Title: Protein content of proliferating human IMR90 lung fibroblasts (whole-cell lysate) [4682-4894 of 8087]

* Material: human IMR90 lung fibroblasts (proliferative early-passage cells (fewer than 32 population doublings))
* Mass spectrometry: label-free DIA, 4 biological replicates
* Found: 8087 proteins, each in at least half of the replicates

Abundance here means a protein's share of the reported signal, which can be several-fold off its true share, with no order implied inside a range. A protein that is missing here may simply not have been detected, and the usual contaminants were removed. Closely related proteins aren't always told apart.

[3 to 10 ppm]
* A0A1W2PRB8 – Cofactor required for Sp1 transcriptional activation subunit 6
* ABCB8
* ABL2
* ACSF2
* ALKBH5
* ARL8A
* ATF6B
* ATG101
* ATG2B
* ATG9A
* B3GALT6
* BCL2L1
* BLOC1S3
* BRD7
* BSCL2
* CAMLG
* CAMSAP1
* CAPN7
* CARD19
* CCDC18
* CCDC80
* CCNY
* CDAN1
* CENPV
* CHUK
* CLGN
* COL7A1
* CORO7
* CPEB2
* CTCF
* CTDSPL2
* CXorf38
* CYP20A1
* DAB2IP
* DCAF6
* DCP1A
* DCUN1D3
* DDB2
* DDX10
* DENND4C
* DGKD
* DHRS7B
* DNAJB12
* DNAJB14
* DNAJC1
* EEFSEC
* EFR3A
* EHBP1
* EHMT2
* ENSA
* ERAL1
* ERAP2
* ERBB2
* ETNK1
* FADS1
* FADS3
* FASTKD5
* FBN1
* FBXO7
* FLAD1
* FNBP1
* GALNT10
* GALNT4
* GFM2
* GGPS1
* GLMN
* GPRIN1
* GTF2H2/GTF2H2C
* GTF3C4
* GTPBP6
* HAUS4
* HEATR5A
* HIF1AN
* HINT3
* HMGN2
* HPS5
* HTATIP2
* HYI
* IFT80
* IFT88
* IL7R
* INHBA
* INPP5F
* INTS7
* ITGA4
* ITPRIP
* JUN
* KCMF1
* KIF1C
* KLHL21
* L2HGDH
* LPCAT4
* LRSAM1
* MADD
* MAN1A2
* MAP3K2
* MAP7D3
* MBLAC2
* MCM10
* MED1
* METTL16
* MFAP1
* MIEN1
* MME
* MORC2
* MPHOSPH8
* MRPL30
* MRPS18B
* MRPS21
* MTM1
* NAAA
* NABP1
* NADSYN1
* NAGPA
* NDST1
* NDUFB8
* NEDD1
* NOA1
* NOP9
* NRF1
* NTPCR
* NUDT16L1
* ORC5
* OSTM1
* OTUD4
* OTUD6B
* PANK3
* PAXX
* PCBD1
* PCDHGA4
* PDCD1LG2
* PDE6D
* PHC2
* PHLDA3
* PIH1D1
* PIK3CB
* PIK3R2
* PIP4K2A
* PKD2
* PLA2G4A
* PLXNA3
* PNPLA8
* POLE
* POLR2F
* POMP
* PPT2
* PRAG1
* PRKAB1
* PRKD1
* PTEN
* PTX3
* PXK
* RAB2B
* RAP2A
* RAPH1
* RBBP9
* RBMXL1
* RGS20
* RIOK2
* RNASEH2A
* RNASEL
* RPGRIP1L
* RPP25L
* RTN2
* SAMD4A
* SAMTOR
* SARS2
* SENP3
* SERPINE2
* SH2B1
* SLC11A2
* SLC25A32
* SLC39A10
* SMG9
* SMPDL3A
* SPEN
* STING1
* STX18
* TBC1D2B
* TENT4B
* TFB2M
* TM7SF3
* TMEM104
* TMEM168
* TOP3B
* TRAPPC12
* TRIM11
* TRIM33
* TRPC4
* TRUB1
* TTC28
* TTI1
* TTL
* TWSG1
* UBR3
* UBTD2
* UNG
* URGCP
* USP33
* USP46
* VIPAS39
* VKORC1
* VPS37B
* WDR33
* WTAP
* ZBTB33
* ZDHHC3
* ZDHHC5
* ZFAND2B
* ZFYVE9
* ZNF330
* ZNF579
* ZNFX1